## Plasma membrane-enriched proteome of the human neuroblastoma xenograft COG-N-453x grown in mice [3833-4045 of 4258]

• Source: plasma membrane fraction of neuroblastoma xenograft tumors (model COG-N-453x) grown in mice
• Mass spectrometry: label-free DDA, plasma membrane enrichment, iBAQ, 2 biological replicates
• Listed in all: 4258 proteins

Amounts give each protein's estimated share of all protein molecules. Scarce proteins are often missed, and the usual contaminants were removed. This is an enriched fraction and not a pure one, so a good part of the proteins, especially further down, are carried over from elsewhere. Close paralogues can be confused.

GRB2-associated-binding protein 2 (GAB2) [Q9UQC2]: 1.5 ppm, usual location: cytoplasm and cell membrane; Cullin-2 (CUL2) [Q13617]: 1.5 ppm, usual location: nucleus; Cyclin-dependent kinase 17 (CDK17) [Q00537]: 1.5 ppm; 60S ribosomal export protein NMD3 (NMD3) [Q96D46]: 1.5 ppm, usual location: cytoplasm and nucleus; Tyrosine-protein phosphatase non-receptor type 12 (PTPN12) [Q05209]: 1.4 ppm, usual location: cytoplasm and cell junction; Epsin-2 (EPN2) [O95208]: 1.4 ppm, usual location: cytoplasm and cytoplasmic vesicle; Ubiquitin thioesterase otulin (OTULIN) [Q96BN8]: 1.4 ppm, usual location: cytoplasm; Kinesin light chain 2 (KLC2) [Q9H0B6]: 1.4 ppm, usual location: cytoplasm and cytoskeleton; Ubiquitin-associated domain-containing protein 1 (UBAC1) [Q9BSL1]: 1.4 ppm, usual location: cytoplasm; Transcription elongation factor SPT5 (SUPT5H) [O00267]: 1.4 ppm, usual location: nucleus; Ubiquitin carboxyl-terminal hydrolase 24 (USP24) [Q9UPU5]: 1.4 ppm; Rho guanine nucleotide exchange factor 2 (ARHGEF2) [Q92974]: 1.4 ppm, usual location: cytoplasm and cytoskeleton; Calcium-activated potassium channel subunit alpha-1 (KCNMA1) [Q12791]: 1.4 ppm, usual location: cell membrane; Structural maintenance of chromosomes protein 6 (SMC6) [Q96SB8]: 1.4 ppm, usual location: nucleus and chromosome; Reticulon-4 receptor-like 2 (RTN4RL2) [Q86UN3]: 1.4 ppm, usual location: cell membrane and membrane raft; Bcl-2-associated transcription factor 1 (BCLAF1) [Q9NYF8]: 1.4 ppm, usual location: cytoplasm and nucleus; NHL repeat-containing protein 2 (NHLRC2) [Q8NBF2]: 1.4 ppm, usual location: cytoplasm and cytosol; Collagen alpha-1(III) chain (COL3A1) [P02461]: 1.4 ppm, usual location: secreted and extracellular space; Vacuolar protein sorting-associated protein 51 homolog (VPS51) [Q9UID3]: 1.4 ppm, usual location: Golgi and recycling endosome; Nuclear pore complex protein Nup98-Nup96 (NUP98) [P52948]: 1.4 ppm, usual location: nucleus and nuclear pore complex; Microtubule-actin cross-linking factor 1, isoforms 1/2/3/4/5 (MACF1) [Q9UPN3]: 1.4 ppm, usual location: cytoplasm and cytoskeleton; Rho guanine nucleotide exchange factor 11 (ARHGEF11) [O15085]: 1.4 ppm, usual location: cytoplasm and membrane; Origin recognition complex subunit 6 (ORC6) [Q9Y5N6]: 1.4 ppm, usual location: nucleus; 3-hydroxy-3-methylglutaryl-coenzyme A reductase (HMGCR) [P04035]: 1.4 ppm, usual location: endoplasmic reticulum and peroxisome; Complement C4-A (C4A/C4B) [P0C0L4]: 1.4 ppm, usual location: secreted and synapse.
Next to BRCA1 gene 1 protein (NBR1) [Q14596]: 1.4 ppm, usual location: cytoplasm and cytoplasmic vesicle; Mannose-1-phosphate guanylyltransferase regulatory subunit alpha (GMPPA) [Q96IJ6]: 1.4 ppm, usual location: cytoplasm; Neprilysin (MME) [P08473]: 1.4 ppm, usual location: cell membrane; Uncharacterized protein C11orf96 (C11orf96) [Q7Z7L8]: 1.4 ppm, usual location: cytoplasm; Fibroblast growth factor receptor 1 (FGFR1) [P11362]: 1.4 ppm, usual location: cell membrane and nucleus; Exosome complex component RRP45 (EXOSC9) [Q06265]: 1.4 ppm, usual location: cytoplasm and nucleus; Calcium-binding and coiled-coil domain-containing protein 1 (CALCOCO1) [Q9P1Z2]: 1.4 ppm, usual location: cytoplasm and nucleus; Tether containing UBX domain for GLUT4 (ASPSCR1) [Q9BZE9]: 1.4 ppm, usual location: endomembrane system and endoplasmic reticulum; Protein polybromo-1 (PBRM1) [Q86U86]: 1.4 ppm, usual location: nucleus; TBC1 domain family member 24 (TBC1D24) [Q9ULP9]: 1.3 ppm, usual location: cell membrane and cytoplasm; Protein Njmu-R1 (C17orf75) [Q9HAS0]: 1.3 ppm, usual location: Golgi and cytoplasmic vesicle; Succinate--CoA ligase [GDP-forming] subunit beta, mitochondrial (SUCLG2) [Q96I99]: 1.3 ppm, usual location: mitochondrion; PH and SEC7 domain-containing protein 3 (PSD3) [Q9NYI0]: 1.3 ppm, usual location: cell membrane and cell projection; Protein LSM14 homolog A (LSM14A) [Q8ND56]: 1.3 ppm, usual location: cytoplasm and p-body; High affinity cAMP-specific and IBMX-insensitive 3',5'-cyclic phosphodiesterase 8A (PDE8A) [O60658]: 1.3 ppm; Retinoblastoma-binding protein 5 (RBBP5) [Q15291]: 1.3 ppm, usual location: nucleus; Adenosylhomocysteinase 3 (AHCYL2) [Q96HN2]: 1.3 ppm, usual location: cytoplasm and microsome; Polypeptide N-acetylgalactosaminyltransferase 6 (GALNT6) [Q8NCL4]: 1.3 ppm, usual location: Golgi; Metabotropic glutamate receptor 8 (GRM8) [O00222]: 1.3 ppm, usual location: cell membrane; Pleckstrin homology domain-containing family A member 5 (PLEKHA5) [Q9HAU0]: 1.3 ppm, usual location: cytoplasm; Early endosome antigen 1 (EEA1) [Q15075]: 1.3 ppm, usual location: cytoplasm and early endosome membrane; Plastin-3 (PLS3) [P13797]: 1.3 ppm, usual location: cytoplasm; Protein pelota homolog (PELO) [Q9BRX2]: 1.3 ppm, usual location: cytoplasm; Membrane-bound transcription factor site-1 protease (MBTPS1) [Q14703]: 1.3 ppm, usual location: endoplasmic reticulum and Golgi; Brefeldin A-inhibited guanine nucleotide-exchange protein 1 (ARFGEF1) [Q9Y6D6]: 1.3 ppm, usual location: cytoplasm and perinuclear region.
DNA mismatch repair protein Mlh1 (MLH1) [P40692]: 1.3 ppm, usual location: nucleus and chromosome; Membrane-associated guanylate kinase, WW and PDZ domain-containing protein 3 (MAGI3) [Q5TCQ9]: 1.3 ppm, usual location: cell membrane and cell junction; DNA-directed RNA polymerase, mitochondrial (POLRMT) [O00411]: 1.3 ppm, usual location: mitochondrion; Conserved oligomeric Golgi complex subunit 2 (COG2) [Q14746]: 1.3 ppm, usual location: Golgi; Deoxynucleoside triphosphate triphosphohydrolase SAMHD1 (SAMHD1) [Q9Y3Z3]: 1.3 ppm, usual location: nucleus and chromosome; GRB10-interacting GYF protein 2 (GIGYF2) [Q6Y7W6]: 1.3 ppm; Thimet oligopeptidase (THOP1) [P52888]: 1.3 ppm, usual location: cytoplasm; Rho guanine nucleotide exchange factor 1 (ARHGEF1) [Q92888]: 1.3 ppm, usual location: cytoplasm and membrane; Insulin-like growth factor 1 receptor (IGF1R) [P08069]: 1.3 ppm, usual location: cell membrane; Xaa-Pro aminopeptidase 3 (XPNPEP3) [Q9NQH7]: 1.3 ppm, usual location: mitochondrion and cytoplasm; Atypical kinase COQ8A, mitochondrial (COQ8A) [Q8NI60]: 1.3 ppm, usual location: mitochondrion; ATPase WRNIP1 (WRNIP1) [Q96S55]: 1.3 ppm, usual location: nucleus and cytoplasm; Peroxisomal membrane protein PEX13 (PEX13) [Q92968]: 1.3 ppm, usual location: peroxisome; Cullin-7 (CUL7) [Q14999]: 1.3 ppm, usual location: cytoplasm and cytoskeleton; [Pyruvate dehydrogenase [acetyl-transferring]]-phosphatase 1, mitochondrial (PDP1) [Q9P0J1]: 1.3 ppm, usual location: mitochondrion; Replication factor C subunit 1 (RFC1) [P35251]: 1.2 ppm, usual location: nucleus; SNW domain-containing protein 1 (SNW1) [Q13573]: 1.2 ppm, usual location: nucleus; Methylmalonyl-CoA mutase, mitochondrial (MMUT) [P22033]: 1.2 ppm, usual location: mitochondrion and cytoplasm; NEDD8 ultimate buster 1 (NUB1) [Q9Y5A7]: 1.2 ppm, usual location: nucleus; EH domain-binding protein 1-like protein 1 (EHBP1L1) [Q8N3D4]: 1.2 ppm, usual location: endosome; Conserved oligomeric Golgi complex subunit 5 (COG5) [Q9UP83]: 1.2 ppm, usual location: cytoplasm and cytosol; Kinesin heavy chain isoform 5A (KIF5A) [Q12840]: 1.2 ppm, usual location: cytoplasm and perinuclear region; Nuclear pore complex protein Nup160 (NUP160) [Q12769]: 1.2 ppm, usual location: nucleus and nuclear pore complex; Mitochondrial inner membrane m-AAA protease component paraplegin (SPG7) [Q9UQ90]: 1.2 ppm, usual location: mitochondrion; Dystonin (DST) [Q03001]: 1.2 ppm, usual location: cytoplasm and cytoskeleton.
CDKN2A-interacting protein (CDKN2AIP) [Q9NXV6]: 1.2 ppm, usual location: nucleus and nucleoplasm; Glycerol-3-phosphate acyltransferase 1, mitochondrial (GPAM) [Q9HCL2]: 1.2 ppm, usual location: mitochondrion; AP-4 complex subunit epsilon-1 (AP4E1) [Q9UPM8]: 1.2 ppm, usual location: Golgi; Disco-interacting protein 2 homolog C (DIP2C) [Q9Y2E4]: 1.2 ppm; Asparaginyl-tRNA synthetase (NARS2) [Q96I59]: 1.2 ppm, usual location: mitochondrion; Argininosuccinate lyase (ASL) [P04424]: 1.2 ppm; Potassium/sodium hyperpolarization-activated cyclic nucleotide-gated channel 4 (HCN4) [Q9Y3Q4]: 1.2 ppm, usual location: cell membrane; Periaxin (PRX) [Q9BXM0]: 1.2 ppm, usual location: cell membrane and nucleus; Phosphatidylinositol 3,4,5-trisphosphate 5-phosphatase 2 (INPPL1) [O15357]: 1.2 ppm, usual location: cytoplasm and cytosol; Translation initiation factor eIF2B subunit gamma (EIF2B3) [Q9NR50]: 1.2 ppm, usual location: cytoplasm and cytosol; Leucine-rich repeat and calponin homology domain-containing protein 2 (LRCH2) [Q5VUJ6]: 1.2 ppm; Transmembrane and coiled-coil domains protein 1 (TMCC1) [O94876]: 1.2 ppm, usual location: endoplasmic reticulum; Conserved oligomeric Golgi complex subunit 3 (COG3) [Q96JB2]: 1.2 ppm, usual location: Golgi; Rho GTPase-activating protein 35 (ARHGAP35) [Q9NRY4]: 1.2 ppm, usual location: cytoplasm and cytoskeleton; WD repeat-containing protein 26 (WDR26) [Q9H7D7]: 1.2 ppm, usual location: cytoplasm and nucleus; Cyclin-G-associated kinase (GAK) [O14976]: 1.2 ppm, usual location: cytoplasm and perinuclear region; DENN domain-containing protein 4C (DENND4C) [Q5VZ89]: 1.2 ppm, usual location: cytoplasmic vesicle membrane and cell membrane; Receptor-interacting serine/threonine-protein kinase 1 (RIPK1) [Q13546]: 1.2 ppm, usual location: cytoplasm and cell membrane; Follistatin-related protein 1 (FSTL1) [Q12841]: 1.2 ppm, usual location: secreted; Pinin (PNN) [Q9H307]: 1.2 ppm, usual location: nucleus and cell junction; TP53-binding protein 1 (TP53BP1) [Q12888]: 1.2 ppm, usual location: nucleus and chromosome; Disintegrin and metalloproteinase domain-containing protein 15 (ADAM15) [Q13444]: 1.2 ppm, usual location: endomembrane system and cell junction; Serine/threonine-protein phosphatase 4 regulatory subunit 3A (PPP4R3A) [Q6IN85]: 1.2 ppm, usual location: cytoplasm and cytoskeleton; Sarcoplasmic/endoplasmic reticulum calcium ATPase 3 (ATP2A3) [Q93084]: 1.1 ppm, usual location: nucleus and endoplasmic reticulum; Proteinase-activated receptor 1 (F2R) [P25116]: 1.1 ppm, usual location: cell membrane.
Mitogen-activated protein kinase kinase kinase kinase 5 (MAP4K5) [Q9Y4K4]: 1.1 ppm, usual location: cytoplasm; Deubiquitinating protein VCPIP1 (VCPIP1) [Q96JH7]: 1.1 ppm, usual location: nucleus and cytoplasm; PDZ domain-containing protein 8 (PDZD8) [Q8NEN9]: 1.1 ppm, usual location: endoplasmic reticulum; Ubiquitin carboxyl-terminal hydrolase 29 (USP29) [Q9HBJ7]: 1.1 ppm, usual location: cytoplasm and perinuclear region; Gem-associated protein 4 (GEMIN4) [P57678]: 1.1 ppm, usual location: cytoplasm and nucleus; Cytoskeleton-associated protein 2 (CKAP2) [Q8WWK9]: 1.1 ppm, usual location: cytoplasm and cytoskeleton; Deoxyhypusine synthase (DHPS) [P49366]: 1.1 ppm; Kinesin-like protein KIFC1 (KIFC1) [Q9BW19]: 1.1 ppm, usual location: nucleus and cytoplasm; Midasin (MDN1) [Q9NU22]: 1.1 ppm, usual location: nucleus and nucleolus; DNA ligase 1 (LIG1) [P18858]: 1.1 ppm, usual location: nucleus; COMM domain-containing protein 9 (COMMD9) [Q9P000]: 1.1 ppm, usual location: nucleus and cytoplasmic vesicle; Ubiquitin-like modifier-activating enzyme ATG7 (ATG7) [O95352]: 1.1 ppm, usual location: cytoplasm and preautophagosomal structure; Transcription initiation factor IIB (GTF2B) [Q00403]: 1.1 ppm, usual location: nucleus and chromosome; Protein kinase C-binding protein NELL1 (NELL1) [Q92832]: 1.1 ppm, usual location: cytoplasm and nucleus; Phosphatidylinositol N-acetylglucosaminyltransferase subunit Q (PIGQ) [Q9BRB3]: 1.1 ppm, usual location: membrane; Reelin (RELN) [P78509]: 1.1 ppm, usual location: secreted and extracellular space; E3 ubiquitin-protein ligase HERC2 (HERC2) [O95714]: 1.1 ppm, usual location: cytoplasm and cytoskeleton; Vacuolar protein sorting-associated protein 33A (VPS33A) [Q96AX1]: 1.1 ppm, usual location: cytoplasmic vesicle and late endosome membrane; Copper-transporting ATPase 2 (ATP7B) [P35670]: 1.1 ppm, usual location: Golgi and late endosome; Regulation of nuclear pre-mRNA domain-containing protein 2 (RPRD2) [Q5VT52]: 1.1 ppm; Fructose-2,6-bisphosphatase TIGAR (TIGAR) [Q9NQ88]: 1.1 ppm, usual location: cytoplasm and nucleus; Nestin (NES) [P48681]: 1.1 ppm; Zinc finger protein 330 (ZNF330) [Q9Y3S2]: 1.1 ppm, usual location: nucleus and nucleolus; Protein bassoon (BSN) [Q9UPA5]: 1.1 ppm, usual location: cytoplasm and presynaptic active zone; Protein DOP1A (DOP1A) [Q5JWR5]: 1.1 ppm, usual location: Golgi.
Immunoglobulin-binding protein 1 (IGBP1) [P78318]: 1.1 ppm, usual location: cytoplasm; Polymerase delta-interacting protein 3 (POLDIP3) [Q9BY77]: 1.1 ppm, usual location: nucleus and cytoplasm; Tuberin (TSC2) [P49815]: 1.1 ppm, usual location: lysosome and cytoplasm; Activating transcription factor 7-interacting protein 1 (ATF7IP) [Q6VMQ6]: 1 ppm, usual location: nucleus; Bromodomain adjacent to zinc finger domain protein 2A (BAZ2A) [Q9UIF9]: 1 ppm, usual location: nucleus and nucleolus; BTB/POZ domain-containing protein KCTD16 (KCTD16) [Q68DU8]: 1 ppm, usual location: presynaptic cell membrane and postsynaptic cell membrane; Gamma-tubulin complex component 2 (TUBGCP2) [Q9BSJ2]: 1 ppm, usual location: cytoplasm and cytoskeleton; Ubiquitin-protein ligase E3C (UBE3C) [Q15386]: 1 ppm; Transforming acidic coiled-coil-containing protein 3 (TACC3) [Q9Y6A5]: 1 ppm, usual location: cytoplasm and cytoskeleton; Lys-63-specific deubiquitinase BRCC36 (BRCC3) [P46736]: 1 ppm, usual location: nucleus and cytoplasm; VPS35 endosomal protein-sorting factor-like (VPS35L) [Q7Z3J2]: 1 ppm, usual location: membrane and endosome; RNA-binding protein 25 (RBM25) [P49756]: 1 ppm, usual location: nucleus and cytoplasm; DnaJ homolog subfamily C member 8 (DNAJC8) [O75937]: 1 ppm, usual location: nucleus; Heat shock-related 70 kDa protein 2 (HSPA2) [P54652]: 1 ppm, usual location: cytoplasm and cytoskeleton; Glutaminyl-peptide cyclotransferase (QPCT) [Q16769]: 1 ppm, usual location: secreted; Ankycorbin (RAI14) [Q9P0K7]: 1 ppm, usual location: cytoplasm and cytoskeleton; Ephrin-B2 (EFNB2) [P52799]: 1 ppm, usual location: cell membrane and cell junction; Ribosomal RNA processing protein 1 homolog B (RRP1B) [Q14684]: 1 ppm, usual location: nucleus and nucleolus; Pogo transposable element with ZNF domain (POGZ) [Q7Z3K3]: 1 ppm, usual location: nucleus and chromosome; Serpin B6 (SERPINB6) [P35237]: 0.99 ppm, usual location: cytoplasm; Neutral amino acid uniporter 4 (SLC36A4) [Q6YBV0]: 0.99 ppm, usual location: lysosome; Nonsense-mediated mRNA decay factor SMG9 (SMG9) [Q9H0W8]: 0.99 ppm; Conserved oligomeric Golgi complex subunit 6 (COG6) [Q9Y2V7]: 0.99 ppm, usual location: Golgi; PHD finger protein 10 (PHF10) [Q8WUB8]: 0.97 ppm, usual location: nucleus; Myosin light chain kinase, smooth muscle (MYLK) [Q15746]: 0.97 ppm, usual location: cytoplasm and cell projection.
Osmosensitive cation channel TMEM63C (TMEM63C) [Q9P1W3]: 0.96 ppm, usual location: endoplasmic reticulum and cell membrane; Mediator of DNA damage checkpoint protein 1 (MDC1) [Q14676]: 0.96 ppm, usual location: nucleus and chromosome; Rap guanine nucleotide exchange factor 6 (RAPGEF6) [Q8TEU7]: 0.96 ppm, usual location: cytoplasm and cell membrane; 3-mercaptopyruvate sulfurtransferase (MPST) [P25325]: 0.95 ppm, usual location: cytoplasm and mitochondrion; Vacuolar protein-sorting-associated protein 36 (VPS36) [Q86VN1]: 0.95 ppm, usual location: cytoplasm and endosome; Cohesin subunit SA-2 (STAG2) [Q8N3U4]: 0.95 ppm, usual location: nucleus and chromosome; XK-related protein 5 (XKR5) [Q6UX68]: 0.95 ppm, usual location: cell membrane; Protein SDA1 homolog (SDAD1) [Q9NVU7]: 0.95 ppm, usual location: nucleus and nucleolus; Adhesion G protein-coupled receptor A3 (ADGRA3) [Q8IWK6]: 0.94 ppm, usual location: membrane; Protein sidekick-2 (SDK2) [Q58EX2]: 0.94 ppm, usual location: cell membrane and synapse; Alanine--tRNA ligase, mitochondrial (AARS2) [Q5JTZ9]: 0.94 ppm, usual location: mitochondrion; Cleavage stimulation factor subunit 2 (CSTF2) [P33240]: 0.94 ppm, usual location: nucleus; Protein transport protein Sec24A (SEC24A) [O95486]: 0.94 ppm, usual location: cytoplasmic vesicle and copii-coated vesicle membrane; LIM and calponin homology domains-containing protein 1 (LIMCH1) [Q9UPQ0]: 0.94 ppm, usual location: cytoplasm and cytoskeleton; Transmembrane protein 161A (TMEM161A) [Q9NX61]: 0.93 ppm, usual location: membrane; Intraflagellar transport protein 46 homolog (IFT46) [Q9NQC8]: 0.91 ppm, usual location: cytoplasm and cytoskeleton; tRNA-splicing endonuclease subunit Sen34 (TSEN34) [Q9BSV6]: 0.91 ppm, usual location: nucleus and nucleolus; Late secretory pathway protein AVL9 homolog (AVL9) [Q8NBF6]: 0.91 ppm, usual location: recycling endosome and membrane; HAUS augmin-like complex subunit 3 (HAUS3) [Q68CZ6]: 0.9 ppm, usual location: cytoplasm and cytoskeleton; Katanin p80 WD40 repeat-containing subunit B1 (KATNB1) [Q9BVA0]: 0.89 ppm, usual location: cytoplasm and cytoskeleton; Calcium-dependent secretion activator 1 (CADPS) [Q9ULU8]: 0.89 ppm, usual location: synapse and cytoplasmic vesicle; Kelch repeat and BTB domain-containing protein 11 (KBTBD11) [O94819]: 0.89 ppm; Mitotic spindle assembly checkpoint protein MAD1 (MAD1L1) [Q9Y6D9]: 0.89 ppm, usual location: nucleus and chromosome; BRCA1-associated protein (BRAP) [Q7Z569]: 0.89 ppm, usual location: cytoplasm; Conserved oligomeric Golgi complex subunit 1 (COG1) [Q8WTW3]: 0.88 ppm, usual location: Golgi.
Zinc finger protein with KRAB and SCAN domains 7 (ZKSCAN7/ZNF286A/ZNF860) [Q9P0L1]: 0.88 ppm, usual location: nucleus; Protein bicaudal D homolog 2 (BICD2) [Q8TD16]: 0.87 ppm, usual location: Golgi and cytoplasm; Oxysterol-binding protein-related protein 11 (OSBPL11) [Q9BXB4]: 0.87 ppm, usual location: late endosome membrane and Golgi; Dual E2 ubiquitin-conjugating enzyme/E3 ubiquitin-protein ligase BIRC6 (BIRC6) [Q9NR09]: 0.86 ppm, usual location: Golgi and endosome; HBS1-like protein (HBS1L) [Q9Y450]: 0.86 ppm, usual location: cytoplasm; mRNA export factor GLE1 (GLE1) [Q53GS7]: 0.86 ppm, usual location: nucleus and cytoplasm; E3 ubiquitin-protein ligase LRSAM1 (LRSAM1) [Q6UWE0]: 0.85 ppm, usual location: cytoplasm; VPS10 domain-containing receptor SorCS2 (SORCS2) [Q96PQ0]: 0.85 ppm, usual location: cell membrane and cell projection; Carnitine O-palmitoyltransferase 2, mitochondrial (CPT2) [P23786]: 0.85 ppm, usual location: mitochondrion; Serum paraoxonase/arylesterase 1 (PON1) [P27169]: 0.85 ppm, usual location: secreted and extracellular space; tRNA (guanine(26)-N(2))-dimethyltransferase (TRMT1) [Q9NXH9]: 0.85 ppm, usual location: mitochondrion and nucleus; E3 ubiquitin-protein ligase RNF123 (RNF123) [Q5XPI4]: 0.84 ppm, usual location: cytoplasm; Probable ATP-dependent RNA helicase DDX20 (DDX20) [Q9UHI6]: 0.84 ppm, usual location: cytoplasm and nucleus; Leucine-rich repeat transmembrane protein CCDC168 (CCDC168) [Q8NDH2]: 0.84 ppm, usual location: membrane; Chromatin assembly factor 1 subunit A (CHAF1A) [Q13111]: 0.84 ppm, usual location: nucleus; WD repeat-containing protein 46 (WDR46) [O15213]: 0.84 ppm, usual location: nucleus and nucleolus; Lysine-specific demethylase 3B (KDM3B) [Q7LBC6]: 0.84 ppm, usual location: nucleus; Huntingtin (HTT) [P42858]: 0.84 ppm, usual location: cytoplasm and nucleus; Regulator of G-protein signaling 12 (RGS12) [O14924]: 0.83 ppm, usual location: nucleus and cytoplasm; Integrator complex subunit 7 (INTS7) [Q9NVH2]: 0.83 ppm, usual location: nucleus and chromosome; cGMP-inhibited 3',5'-cyclic phosphodiesterase 3A (PDE3A) [Q14432]: 0.82 ppm, usual location: membrane and cytoplasm; Beclin-1 (BECN1) [Q14457]: 0.82 ppm, usual location: cytoplasm and Golgi; NCK-interacting protein with SH3 domain (NCKIPSD) [Q9NZQ3]: 0.82 ppm, usual location: nucleus; Atypical kinase COQ8B, mitochondrial (COQ8B) [Q96D53]: 0.82 ppm, usual location: mitochondrion and cytoplasm; FSD1-like protein (FSD1L) [Q9BXM9]: 0.82 ppm.
Serine/threonine-protein kinase 38 (STK38) [Q15208]: 0.81 ppm, usual location: nucleus and cytoplasm; SURP and G-patch domain-containing protein 2 (SUGP2) [Q8IX01]: 0.81 ppm, usual location: nucleus; Metal transporter CNNM1 (CNNM1) [Q9NRU3]: 0.8 ppm, usual location: cell membrane; Mitogen-activated protein kinase 7 (MAPK7) [Q13164]: 0.8 ppm, usual location: cytoplasm and nucleus; Mast/stem cell growth factor receptor Kit (KIT) [P10721]: 0.8 ppm, usual location: cell membrane and cytoplasm; Protein phosphatase 1F (PPM1F) [P49593]: 0.78 ppm; Kinesin-like protein KIF3B (KIF3B) [O15066]: 0.78 ppm, usual location: cytoplasm and cytoskeleton; Chondroitin sulfate glucuronyltransferase (CHPF2) [Q9P2E5]: 0.78 ppm, usual location: Golgi; Transient receptor potential cation channel subfamily M member 4 (TRPM4) [Q8TD43]: 0.78 ppm, usual location: cell membrane and endoplasmic reticulum; Nck-associated protein 5-like (NCKAP5L) [Q9HCH0]: 0.78 ppm, usual location: cytoplasm and cytoskeleton; Tax1-binding protein 1 (TAX1BP1) [Q86VP1]: 0.78 ppm, usual location: cytoplasm and mitochondrion; TBC1 domain family member 4 (TBC1D4) [O60343]: 0.77 ppm, usual location: cytoplasm; Vascular endothelial zinc finger 1 (VEZF1) [Q14119]: 0.77 ppm, usual location: nucleus.